Mus musculus Papln (Papilin) [Q9EPX2]

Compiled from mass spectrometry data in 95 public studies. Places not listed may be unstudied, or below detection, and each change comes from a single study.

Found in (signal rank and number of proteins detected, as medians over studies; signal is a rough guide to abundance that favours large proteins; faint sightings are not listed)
  cornea: #380 of 1100 (1 study)
  thoracic aorta: #1200 of 7900 (1 study)
  aortic root: #720 of 2400 (1 study)
  glomerulus: #1200 of 6100 (3 studies, 950 to 1400)
  orthotopic ovarian tumor: #490 of 930 (1 study)
  heart left ventricle: #990 of 3700 (2 studies, 600 to 1400)
  dorsal root ganglion: #1700 of 8800 (2 studies, 1600 to 1800)
  right ventricle: #1300 of 4800 (2 studies, 970 to 1700)
  visceral adipose tissue: #1600 of 6300 (2 studies, 680 to 2500)
  ileum: #1600 of 6100 (1 study)
  blood plasma: #860 of 1600 (2 studies, 590 to 1100)
  urine: #770 of 1300 (2 studies, 310 to 1200)
  cerebrospinal fluid: #970 of 1900 (2 studies, 870 to 1100)
  left ventricle: #1500 of 4700 (4 studies, 910 to 1600)
  heart: #1600 of 4500 (19 studies, middle half 1200 to 2200)
  subcutaneous adipose tissue: #1900 of 6200 (2 studies, 1200 to 2500)
  cerebral microvessels: #1300 of 2300 (1 study)
  aorta: #1900 of 4600 (2 studies, 1400 to 2300)
  paw skin: #2300 of 6900 (2 studies, 2100 to 2500)
  mammary xenograft tumor (Homo sapiens with Mus musculus): #2700 of 8100 (1 study)
  brown adipose tissue: #2700 of 7000 (2 studies, 1900 to 3500)
  diaphragm: #2500 of 6100 (1 study)
  small intestine: #2600 of 6000 (2 studies)
  epididymal white adipose tissue: #2700 of 6200 (3 studies, 2000 to 3000)
  gonadal adipose tissue: #2700 of 6400 (1 study)
  soleus muscle: #2400 of 4900 (4 studies, 1800 to 3500)
  testis: #3000 of 7200 (2 studies, 1900 to 4000)
  jejunum: #3100 of 7600 (2 studies, 2400 to 3800)
  skeletal muscle: #2200 of 3800 (3 studies, 1300 to 5200)
  proximal colon: #2800 of 5900 (1 study)
  sciatic nerve: #3100 of 6700 (4 studies, 1600 to 3900)
  skin: #2900 of 5400 (2 studies, 860 to 4800)
  kidney: #3500 of 7400 (7 studies, 2300 to 6200)
  subcutaneous white adipose tissue: #3500 of 7100 (2 studies, 3400 to 3500)
  lung: #3400 of 6600 (6 studies, 1300 to 5100)
  distal colon: #3300 of 6000 (1 study)
  intestine: #3300 of 6200 (2 studies, 2200 to 4400)
  liver: #3900 of 7200 (2 studies, 1900 to 5900)
  colon: #4000 of 6800 (2 studies, 2600 to 5300)
  stomach: #4600 of 7700 (3 studies, 4300 to 4800)
  adipose tissue: #4200 of 6500 (1 study)
  large intestine: #4600 of 7300 (1 study)
  brain: #6300 of 11000 (1 study)

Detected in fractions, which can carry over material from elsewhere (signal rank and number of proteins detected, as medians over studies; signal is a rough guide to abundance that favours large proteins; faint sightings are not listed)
  prostate organoids, culture medium: #30 of 310 (1 study)
  8661 pancreatic cancer cells, culture medium: #260 of 2600 (1 study)
  heart, decellularized extracellular matrix: #330 of 2600 (1 study)
  blood plasma, extracellular vesicles: #280 of 1500 (1 study)
  cancer-associated fibroblasts, culture medium: #460 of 3400 (1 study)
  liver, extracellular matrix: #760 of 2800 (1 study)
  heart left ventricle, soluble fraction: #900 of 3800 (1 study)

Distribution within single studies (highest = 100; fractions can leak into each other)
  heart 100, gonadal adipose tissue 57, small intestine 54, lung 43, down to spleen 11
  sciatic nerve 100, dorsal root ganglion 96, paw skin 62

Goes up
  high-fat diet vs normal chow diet — interscapular brown adipose tissue of mice — 1.4-fold (n=4)
  germ-free vs conventional microbiota — cecum of adult female C57BL/6J mice — 5.2-fold (n=7)
  oxaliplatin (50 uM, 48 h) vs vehicle — cultured dorsal root ganglion explants of adult wild-type mice — 1.8-fold (n=4)
  oxaliplatin (25 uM, 48 h) vs vehicle — cultured dorsal root ganglion explants of adult wild-type mice — 1.7-fold (n=4)
  heterozygous Chchd10 mutant knock-in vs wild type — heart tissue of mice — 1.7-fold (n=4)
  30% caloric restriction vs ad libitum feeding, both with vehicle — kidney of adult male C57Bl6 mice — quantified only in restriction + vehicle (n=5)
  14-week-old vs 4-week-old females — sciatic nerve of C57BL/6J mice — 3.3-fold (n=3)
  old vs young — back skin of mice — 1.9-fold (n=4)
  proximal tubule megalin deletion vs Cre-negative control, before cardiac arrest and CPR — 24 h urine collections from adult LRP2(fl/fl);apoE-Cre mice — 3.9-fold (n=2)

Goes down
  trametinib plus nintedanib (7 days) vs untreated — secreted proteins in concentrated culture supernatant of mouse 9091 pancreatic cancer cells — 6.5-fold (n=3)
  wild-type Citrobacter rodentium infection vs uninfected — intestinal epithelial cells isolated from the colon of mice — 1.5-fold (n=2)
  4 weeks vs 1 week of age — kidney of C57BL/6J mice — 2.3-fold (n=10)
  Nedd4-2 conditional knockout vs control, both on vehicle food — lungs of adult mice with doxycycline-inducible Nedd4-2 deletion in lung epithelial cells and littermate controls — 1.6-fold (n=8)
  32 °C vs 37 °C, both in 350 mOsm/l medium — quiescent primary lung fibroblasts from mice, grown to confluence in culture — 1.4-fold (n=2)
  doxycycline-induced ERG expression vs untreated — secreted proteins in conditioned medium of mouse prostate organoids carrying a doxycycline-inducible ERG vector — 8.8-fold (n=4)
  treated vs untreated — proximal colon of mice — 2.3-fold (n=8)
  Pkp2 conditional knockout vs control — right ventricle of mice — 1.4-fold (n=5)
  female vs male, in young mice — tear fluid of C57BL/6 mice — quantified only in young male (n=9)

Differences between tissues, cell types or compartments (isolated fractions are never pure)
  dorsal spinal cord vs dorsal root ganglia — Mus musculus — quantified only in DRG (n=6)
  kidney vs liver, ZT4 — Mus musculus nuclear extract — quantified only in Kidney ZT4 (n=3)